## PIGR – Polymeric immunoglobulin receptor in Sus scrofa [F1SEY8]

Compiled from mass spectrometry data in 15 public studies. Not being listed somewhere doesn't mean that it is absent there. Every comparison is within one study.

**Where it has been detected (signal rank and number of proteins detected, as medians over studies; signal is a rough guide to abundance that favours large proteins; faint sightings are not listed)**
* ileal contents; no. 16 of 270 (1 study)
* cecum; no. 69 of 3500 (1 study)
* proximal colon; no. 72 of 3500 (1 study)
* ileum; no. 81 of 3300 (1 study)
* distal colon; no. 180 of 3200 (1 study)
* duodenum; no. 260 of 3500 (1 study)
* stomach pylorus; no. 340 of 3000 (1 study)
* lung lower lobe; no. 390 of 3200 (1 study)
* lung upper lobe; no. 460 of 2900 (1 study)
* lung; no. 590 of 4600 (1 study)
* jejunum; no. 680 of 3500 (1 study)
* breast; no. 610 of 2200 (1 study)
* blood plasma; no. 480 of 1000 (1 study)
* jejunum (Sus scrofa domesticus with Porcine epidemic diarrhea virus); no. 710 of 1300 (1 study)
* lung; no. 1400 of 4200 (2 studies, 1400 to 1500)
* endometrium; no. 2200 of 5100 (1 study)
* longissimus dorsi muscle; no. 3500 of 5100 (1 study)
* liver; no. 3900 of 5600 (1 study)

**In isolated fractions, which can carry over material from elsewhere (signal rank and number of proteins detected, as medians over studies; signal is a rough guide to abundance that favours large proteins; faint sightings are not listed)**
* milk, extracellular vesicles; no. 21 of 280 (1 study)
* seminal plasma, extracellular vesicles; no. 140 of 1800 (1 study)
* blood plasma, depleted of abundant proteins; no. 280 of 1100 (1 study)

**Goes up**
* PEDV infection vs uninfected control, in jejunum of 7-day-old piglets: 2.1× (n=7)